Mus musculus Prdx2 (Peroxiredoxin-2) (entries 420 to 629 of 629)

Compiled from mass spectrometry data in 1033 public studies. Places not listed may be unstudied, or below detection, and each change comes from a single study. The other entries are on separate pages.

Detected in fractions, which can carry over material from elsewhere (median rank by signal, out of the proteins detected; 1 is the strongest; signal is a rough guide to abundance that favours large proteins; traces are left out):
* bone marrow neutrophils, neutrophil extracellular traps [rank 230 of 4600 (1 study)]
* induced regulatory T cells, cell surface [rank 160 of 2400 (1 study)]
* heart left ventricle, soluble fraction [rank 210 of 3800 (1 study)]
* liver, cytoplasm [rank 280 of 6600 (1 study)]
* iKras PDAC cells, OOPS organic phase [rank 180 of 2600 (1 study)]
* cerebral cortex, synaptic fraction [rank 140 of 1700 (1 study)]
* pancreas, soluble fraction [rank 220 of 4000 (1 study)]
* mesothelial cells, cytosol [rank 230 of 4200 (1 study)]
* E0771 LM2 cells, plasma membrane [rank 210 of 3300 (1 study)]
* Melan-a cells, culture medium [rank 110 of 850 (1 study)]
* Tm1 cells, culture medium [rank 110 of 940 (1 study)]
* T-cell blasts, T-cell immunological synaptosomes [rank 210 of 3300 (1 study)]
* striatum, extracellular vesicles [rank 100 of 790 (1 study)]
* RAW264.7 cells, culture medium [rank 98 of 680 (1 study)]
* cerebellum, synaptic membranes [rank 210 of 3000 (1 study)]
* brain, amyloid plaques [rank 96 of 610 (1 study)]
* brain, synaptic vesicles [rank 220 of 3100 (1 study)]
* retina, membranes [rank 260 of 4200 (1 study)]
* MIN6 cells, culture medium [rank 130 of 1100 (1 study)]
* brain, extracellular vesicles [rank 170 of 1700 (4 studies, 120 to 270)]
* dermal fibroblasts, culture medium [rank 140 of 1200 (2 studies, 97 to 180)]
* lung, nuclear extract [rank 360 of 7400 (1 study)]
* hippocampus, P2 membrane fraction [rank 220 of 2900 (1 study)]
* gastrocnemius muscle, soluble fraction [rank 280 of 4300 (1 study)]
* 8661 pancreatic cancer cells, culture medium [rank 220 of 2600 (1 study)]
* hippocampus, senile plaques [rank 72 of 250 (1 study)]
* liver, membranes [rank 270 of 3500 (1 study)]
* hippocampus, synaptosomes [rank 290 of 3900 (6 studies, 150 to 590)]
* C2C12 myotubes, culture medium [rank 160 of 1200 (1 study)]
* brain, membranes [rank 270 of 3400 (3 studies, 58 to 1200)]
* bone marrow neutrophils, neutrophil extracellular traps (Mus musculus with SFTS virus) [rank 300 of 4200 (1 study)]
* 9091 pancreatic cancer cells, culture medium [rank 250 of 2700 (1 study)]
* hepatocytes, culture medium [rank 180 of 1400 (1 study)]
* bone marrow-derived macrophages, extracellular vesicles [rank 140 of 830 (1 study)]
* blood serum, HDL [rank 120 of 610 (1 study)]
* cortical neuron soma, soma [rank 370 of 5800 (1 study)]
* heart, decellularized extracellular matrix [rank 250 of 2600 (1 study)]
* synaptosomes [rank 240 of 2300 (2 studies, 210 to 270)]
* Engelbreth-Holm-Swarm sarcoma, extracellular matrix [rank 210 of 1600 (1 study)]
* cerebral cortex, synaptoneurosomes [rank 390 of 5500 (2 studies, 280 to 490)]
* embryonic stem cells, cytosol [rank 300 of 3300 (1 study)]
* brain, mitochondria [rank 260 of 2400 (3 studies, 220 to 270)]
* hippocampus, plaque penumbra 2 [rank 110 of 440 (1 study)]
* blood serum, VLDL [rank 170 of 960 (1 study)]
* hippocampus, plaque penumbra 1 [rank 100 of 360 (1 study)]
* brain and spinal cord, myelin [rank 360 of 4400 (1 study)]
* brain, myelin [rank 160 of 840 (2 studies, 150 to 170)]
* bone marrow-derived macrophages, culture medium [rank 190 of 1200 (1 study)]
* liver, post-nuclear supernatant [rank 340 of 3800 (1 study)]
* small intestinal epithelial cells, membranes [rank 440 of 6400 (1 study)]
* striatum synaptosomes, synaptosomes [rank 280 of 2500 (1 study)]
* cytotoxic T cells, culture medium [rank 180 of 1000 (1 study)]
* heart, membranes [rank 350 of 3800 (2 studies, 310 to 390)]
* brain, synaptoneurosomes [rank 380 of 4300 (1 study)]
* blood plasma, extracellular vesicles [rank 210 of 1200 (2 studies, 74 to 340)]
* primary hepatocytes, culture medium [rank 320 of 2900 (1 study)]
* iKras PDAC cells, RNA-bound proteins (OOPS interface) [rank 280 of 2200 (1 study)]
* embryonic fibroblasts, membranes [rank 370 of 3700 (1 study)]
* brain endothelial cells, extracellular vesicles [rank 430 of 4900 (1 study)]
* primary myoblasts, cytoplasm [rank 400 of 3800 (1 study)]
* heart, mitochondria [rank 270 of 1700 (3 studies, 230 to 380)]
* intestinal organoids, mitochondria [rank 340 of 2700 (1 study)]
* brain, peptide fraction (molecular weight cut-off filtrate) [rank 170 of 680 (1 study)]
* Renca cells, extracellular vesicles [rank 190 of 840 (1 study)]
* kidney, nuclear extract [rank 570 of 7200 (1 study)]
* sciatic nerve, myelin [rank 210 of 1000 (1 study)]
* striatum, synaptic mitochondria [rank 220 of 1000 (1 study)]
* 4T1 cells, extracellular vesicles [rank 230 of 1100 (1 study)]
* skeletal muscle, cytosol [rank 270 of 1500 (1 study)]
* neocortex, 80S ribosomes [rank 340 of 2200 (1 study)]
* GT1-7 cells, mitochondria [rank 430 of 3400 (1 study)]
* RAW264.7 cells, extracellular vesicles [rank 220 of 930 (1 study)]
* hippocampus, synaptic membranes [rank 400 of 2900 (1 study)]
* triceps brachii muscle, soluble fraction [rank 200 of 720 (1 study)]
* reprogrammed hepatocytes, culture medium [rank 310 of 1700 (1 study)]
* bone marrow c-Kit+ cells, culture medium [rank 250 of 1000 (1 study)]
* skeletal muscle, myofibrillar fraction [rank 260 of 1100 (1 study)]
* GT1-7 cells, light organelle pellet [rank 460 of 3500 (1 study)]
* prefrontal cortex, synaptic membranes [rank 440 of 3100 (1 study)]
* C2C12 cells, nucleus [rank 620 of 5800 (1 study)]
* liver, nuclear extract [rank 660 of 6500 (1 study)]
* epiblast stem cells, chromatin [rank 520 of 4000 (1 study)]
* kidney, extracted fraction [rank 420 of 2300 (1 study)]
* striatum, synaptic membranes [rank 460 of 2700 (2 studies, 260 to 660)]
* dermal microvascular endothelial cells, extracellular vesicles [rank 530 of 3300 (1 study)]
* early differentiated embryonic stem cells, chromatin [rank 610 of 4200 (1 study)]
* embryonic stem cells, acid-extracted histones [rank 320 of 1200 (1 study)]
* SCLC cells, extracellular vesicles [rank 460 of 2300 (1 study)]
* MH-S cells, extracellular vesicles [rank 640 of 4300 (1 study)]
* spinal cord, insoluble fraction [rank 620 of 3800 (1 study)]
* liver, extracellular matrix [rank 570 of 2800 (1 study)]
* B16-F10 cells, protein aggregates [rank 390 of 1400 (1 study)]
* hippocampus, FACS-sorted mossy fiber synaptosomes [rank 540 of 2400 (1 study)]
* brain, synaptosomes [rank 460 of 1800 (1 study)]
* cultured cancer cell lines, extracellular vesicles [rank 400 of 1400 (1 study)]
* bone marrow, membranes [rank 1000 of 8500 (1 study)]
* tail tendon, soluble fraction [rank 600 of 2600 (1 study)]
* hepatic stellate cells, membranes [rank 750 of 3900 (1 study)]
* hippocampus, autophagic vesicles [rank 520 of 1800 (1 study)]
* neocortex, polysomes [rank 560 of 2000 (1 study)]
* brown adipose tissue, mitochondria [rank 840 of 4300 (1 study)]
* liver, mitochondria [rank 690 of 2700 (1 study)]
* embryonic stem cells, chromatin [rank 820 of 3500 (3 studies, 730 to 840)]
* embryonic stem cells, nucleus [rank 1200 of 5400 (2 studies, 310 to 2000)]
* brain, nucleus [rank 910 of 3100 (1 study)]
* mesothelial cells, membranes [rank 1700 of 6000 (1 study)]

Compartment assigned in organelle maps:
* cytosol [kidney, liver, tibialis anterior muscle, E14TG2a cells, RAW264.7 cells]

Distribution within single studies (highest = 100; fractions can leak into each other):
* liver mitochondria 100, kidney mitochondria 19, heart mitochondria 19, brown adipose tissue mitochondria 8
* 4-cell embryo 100, metaphase II oocytes 90, germinal vesicle oocytes 83, 1-cell embryo 82, down to blastocyst 23
* lung 100, thymus 28, spleen 17, kidney 10
* 4-cell embryo 100, late 2-cell embryo 93, morula 89, late 1-cell embryo 84, down to blastocyst 22
* heart 100, bone marrow 54, gonadal adipose tissue 53, lung 53, down to small intestine 5
* sciatic nerve 100, dorsal spinal cord 89, dorsal root ganglion 57, paw skin 43
* fractions of neural stem cells: cytosol 100, whole 50, nucleus 7
* cerebellum 100, septum 86, tectum 73, striatum 60, down to olfactory bulb 32
* cone photoreceptors 100, rod photoreceptors 75, retina 35
* fractions of 4T1 cells: large extracellular vesicles 100, 2800 g pellet 84, blebbisomes 48, motile vesicles 45, down to small extracellular vesicles 28

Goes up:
* trametinib plus nintedanib (3 days) vs untreated [secreted proteins in concentrated culture supernatant of mouse 9091 pancreatic cancer cells]: 2.1x (n=3)
* trametinib plus nintedanib (7 days) vs untreated [secreted proteins in concentrated culture supernatant of mouse 9091 pancreatic cancer cells]: 1.9x (n=3)
* Stab2 knockout vs wild type [blood plasma of mice]: 2.2x (n=5)
* 5 days after Trypanosoma brucei brucei infection vs before infection, in haptoglobin-knockout mice [blood plasma of haptoglobin-knockout mice]: 4.4x (n=4)
* malaria-associated ARDS at 7 days post-infection vs uninfected control [serum of adult male DBA/2 mice]: 3.4x (n=4)
* amyloid plaques of APPPS1-21 mice vs regions of non-transgenic littermates [laser-microdissected brain tissue regions of mice]: 1.9x (n=6)
* Igf2 GGCT motif deletion vs wild type [C2C12 mouse myoblast cell lysates]: 3.3x
* DSS colitis day 10 vs healthy [decellularized extracellular matrix of colon from mice]: 1.6x (n=5)
* day 3 vs day 0 of reprogramming, wild-type [mouse embryonic fibroblasts and early iPSC colonies during reprogramming with Yamanaka factors]: 2.1x (n=3)
* day 3 vs day 0 of reprogramming, CYLD-deficient [mouse embryonic fibroblasts and early iPSC colonies during reprogramming with Yamanaka factors]: 1.8x (n=3)
* 120 h vs 0 h [mouse embryonic stem cell-derived gastruloids]: 1.9x (n=3)
* Lrrc58 siRNA B vs scramble siRNA [primary hepatocytes isolated from mouse liver, cultured]: 1.3x (n=5)
* high-fat diet-induced obesity vs chow-fed control [inguinal white adipose tissue of adult male C57BL/6J mice]: 1.8x (n=5)
* high-fat diet vs standard diet, in wild-type mice [kidney of adult mice]: 1.8x (n=4)
* AML1-ETO-driven vs MLL-AF9-driven leukemia [leukemia stem cell-enriched GFP+Kit+ bone marrow cells from mice transplanted with LSK cells transduced with an oncogene]: 1.7x (n=4)
* MC38 liver metastases vs intact liver [decellularized and ECM-enriched liver of C57BL/6 mice]: 22x (n=4)
* lorlatinib vs DMSO [mouse lung tumor-derived cells expressing Eml4-Alk variant 1]: 2x (n=4)
* Neisseria OMVs (50 µg/mL, 24 h) vs PBS [mouse macrophages in culture]: 1.5x (n=3)
* IgE, IL-4 and IL-33 vs untreated [cultured primary mouse mast cells]: 1.6x (n=4)
* Ndufs4 knockout vs non-targeting control [allograft tumors of mouse melanoma cells grown in C57BL/6 mice]: 1.5x (n=4)
* postnatal day 5 vs day 2 [oocytes isolated from mouse ovaries]: 7.7x (n=6)
* postnatal day 15 vs day 10 [oocytes isolated from mouse ovaries]: 1.8x (n=6)
* beta-cell Atg7 knockout vs littermate control [islets of Langerhans from young adult mice]: 1.3x (n=3)
* IFN-γ activation vs resting [phagosomes isolated from RAW264.7 mouse macrophages]: 3.2x (n=3)
* smooth muscle-specific LRP1 knockout vs wild type [superior mesenteric artery of 14-week-old mice]: 1.6x (n=4)
* NHWD870 (4 mg/kg, 3 weeks) vs untreated [testis of six-week-old male C57 mice]: 1.3x (n=3)

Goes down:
* high-fat diet vs regular chow diet, 6 months [aorta of Ldlr-deficient mice]: 1.6x (n=4)
* activated vs naive [primary B cells from mouse lymph nodes]: 1.5x (n=3)
* LPS and IL-4 (24 h) vs naive [CD19+ B cells sorted from lymph nodes of adult C57BL/6 mice]: 1.5x (n=3)
* anti-CD40 + IL-4 (40 h) vs naive [B cells purified from lymph nodes of adult C57BL/6 mice]: 1.5x (n=3)
* blastocyst vs full-grown oocyte [blastocysts from C57BL/6J female x PWK/PhJ male mice, cultured in vitro from 8-cell embryos vs full-grown oocytes of C57BL/6J female mice]: 6.5x (n=2)
* 12 days after Trypanosoma brucei brucei infection vs before infection, in control Black mice [blood plasma of C57BL/6 (Black) mice]: 2.9x (n=3)
* 12 days after Trypanosoma brucei brucei infection vs before infection, in haptoglobin-knockout mice [blood plasma of haptoglobin-knockout mice]: 2.5x (n=3)
* adenine-induced chronic kidney disease vs control diet, both vehicle-treated [blood serum of adult male C57BL/6JCrl mice]: 1.9x (n=5)
* H. pylori gavage (4 weeks) vs water gavage [serum of mice]: 1.8x (n=6)
* Fa2h knockout vs wild type, at 13 months of age [myelin purified from brains of mice]: 1.5x (n=3)
* cold (6 °C) for 3 days vs thermoneutrality (30 °C) [crude mitochondrial fraction from brown adipose tissue of adult mice]: 1.7x (n=3)
* cold (6 °C) for 7 days vs thermoneutrality (30 °C) [crude mitochondrial fraction from brown adipose tissue of adult mice]: 2.2x (n=3)
* CD3/CD28 activation for 48 h vs non-stimulated, empty vector [primary CD4+ T cells from mice transduced with an empty vector]: 1.9x (n=4)
* wild-type C. rodentium-attached cells (6 dpi) vs uninfected [EpCAM+ colonic epithelial cells sorted from distal colon of C57BL/6 mice]: 2.9x (n=3)
* CRM12 C. rodentium-attached cells (6 dpi) vs uninfected [EpCAM+ colonic epithelial cells sorted from distal colon of C57BL/6 mice]: 2.3x (n=3)
* C. rodentium-attached vs non-attached cells, wild-type infection at 6 dpi [EpCAM+ colonic epithelial cells sorted from distal colon of C57BL/6 mice]: 1.7x (n=3)
* C. rodentium-attached vs non-attached cells, CRM12 infection at 6 dpi [EpCAM+ colonic epithelial cells sorted from distal colon of C57BL/6 mice]: 1.4x (n=3)
* CYLD-deficient vs wild-type, day 3 of reprogramming [mouse embryonic fibroblasts and early iPSC colonies during reprogramming with Yamanaka factors]: 1.6x (n=3)
* CYLD-deficient vs wild-type, day 4 of reprogramming [mouse embryonic fibroblasts and early iPSC colonies during reprogramming with Yamanaka factors]: 2.6x (n=3)
* 8 weeks high-fat diet vs 8 weeks regular chow [epididymal visceral white adipose tissue of mice]: 1.9x (n=5)
* 4 weeks high-fat diet then 4 weeks chow vs 8 weeks regular chow [epididymal visceral white adipose tissue of mice]: 2x (n=5)
* Ssbp1 knockout vs control [ultrapure mitochondria isolated from hearts of 17-week-old mice]: 2.2x (n=5)
* cardiac-specific Cox10 knockout vs wild type [heart of young mice]: 1.3x (n=5)
* wild-type Citrobacter rodentium infection vs uninfected [intestinal epithelial cells isolated from the colon of mice]: 1.8x (n=2)
* DEN-induced tumor vs nontumor tissue of DEN-treated mice [mitochondria isolated from liver of adult C3H/HeJ mice]: 1.6x (n=9)
* hepatocyte Tsc1 knockout with RagA GTP vs wild type [livers of adult female mice after 24 h fasting]: 1.5x (n=4)
* high-fat diet with ethanol in drinking water vs untreated [peptidisc membrane protein library from liver of mice]: 3.1x (n=3)
* 4F mini-oocytes (day 21) vs in vivo fully grown oocytes [oocyte-like cells (mini-oocytes) induced in culture from mouse embryonic stem cells vs fully grown oocytes collected from ovaries of mice]: 2.6x (n=3)
* 8F mini-oocytes (day 21) vs in vivo fully grown oocytes [oocyte-like cells (mini-oocytes) induced in culture from mouse embryonic stem cells vs fully grown oocytes collected from ovaries of mice]: 3x (n=3)
* 24 h 2D culture of primary hepatocytes vs whole liver [primary hepatocytes isolated from liver of adult male C57BL/6NTac mice and 2D-cultured vs liver of adult male C57BL/6NTac mice]: 1.6x (n=8)
* 4 weeks vs 1 week of age [spleen of C57BL/6J mice]: 1.6x (n=10)

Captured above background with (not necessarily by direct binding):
* doxycycline-induced V2 complementation vs no doxycycline [BiCAP GFP-trap pull-downs of FAM134B1-Venus fragment complexes from C2C12 myotubes]: 3.7x (n=4)
* FAM134B1/FAM134B2 complex pull-down vs uninduced control [BiCAP GFP-trap pull-downs of FAM134B1-Venus fragment complexes from C2C12 myotubes]: 2.5x (n=4)
* TUBA4A pull-down vs GFP alone [affinity pull-downs from cultured mouse cells]: 11x (n=8)
* BirA*-LSD1 pull-down vs BirA*-NLS, retinoic acid for 24 h [streptavidin pull-downs from mouse embryonic stem cells stably expressing BirA* fusion proteins]: 2.3x (n=4)
* BirA*-PINCH proximity labelling vs BirA* control [streptavidin pull-downs of biotinylated proteins from mouse im-PSC-C2 pancreatic fibroblasts]: 2.7x (n=3)
* RACK2 pull-down vs beads without RACK2 [pull-downs with avidin beads from mouse liver lysate]: 2.8x (n=2)
* APEX2-CCNF biotinylation with biotin-phenol vs without biotin-phenol [streptavidin pull-downs from mouse N2a cells stably expressing myc-APEX2-CCNF]: 2.1x (n=3)

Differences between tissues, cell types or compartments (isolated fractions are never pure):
* MoVes vs small EVs [extracellular vesicles from mouse 4T1 breast cancer cells]: 1.8x higher (n=3)
* MoVes vs large EVs [extracellular vesicles from mouse 4T1 breast cancer cells]: 2.4x lower (n=3)
* MDVs vs parental mitochondria, PINK1 wild-type [Mus musculus brain]: 2.7x lower (n=3)
* brain capillary fraction vs whole brain lysate [Mus musculus]: 4.9x lower (n=4)
* isolated brain endothelial cells vs full brain tissue [Mus musculus]: 2x lower (n=4)
* cerebellum vs hippocampus, males [Mus musculus synaptic membranes]: 1.5x higher (n=4)
* GFP-positive interneurons vs GFP-negative cells, both from sham mice [Mus musculus]: 1.6x higher (n=6)
* dentate gyrus granule cells vs CA pyramidal cells [Mus musculus]: 1.6x higher (n=2)
* dorsal spinal cord vs dorsal root ganglia [Mus musculus]: 1.5x higher (n=6)
* BFP-positive vs reporter-negative cells [FACS-sorted cells from mouse embryonic stem cell-derived gastruloids]: 1.9x lower (n=3)
* heart vs brown adipose tissue [Mus musculus mitochondria]: 2.4x higher (n=5)
* heart vs skeletal muscle [Mus musculus]: 2.1x higher (n=4)
* kidney vs liver [Mus musculus mitochondria]: 4.5x lower (n=5)
* kidney vs liver [Mus musculus ribosomes]: quantified only in Kidney (n=4)
* kidney vs liver, ZT7 [Mus musculus nuclear extract]: 2.1x higher (n=3)
* abscess vs cortex, 4 days post infection [Mus musculus]: 2.1x lower (n=3)
* liver vs heart [Mus musculus mitochondria]: 5.3x higher (n=5)
* liver vs brain [Mus musculus]: 1.5x lower (n=2)
* pericentric heterochromatin vs whole nuclei, liver [Mus musculus liver]: quantified only in liver nuclei (n=3)
* lung vs kidney [Mus musculus]: 7.8x higher (n=3)
* lung vs liver [Mus musculus membranes]: 3.8x lower (n=3)
* lung vs liver, ZT7 [Mus musculus nuclear extract]: 4.9x higher (n=3)
* nucleus vs whole cell input [mouse neural stem cells]: 6.7x lower (n=4)
* nucleus vs cytosol [mouse neural stem cells]: 12x lower (n=4)
* epithelial cell-enriched fraction vs whole jejunum tissue [Mus musculus]: 2.2x lower (n=9)
* TIS vs parental cell lysate [Mus musculus T-cell blasts]: 3.4x higher (n=3)
* exosomes vs parental cell lysate [Mus musculus T-cell blasts]: 40x higher (n=3)
* TIS vs parental cell lysate [Mus musculus T-cell blasts]: 13x higher (n=3)
* exosomes vs parental cell lysate [Mus musculus T-cell blasts]: 3.3x higher (n=3)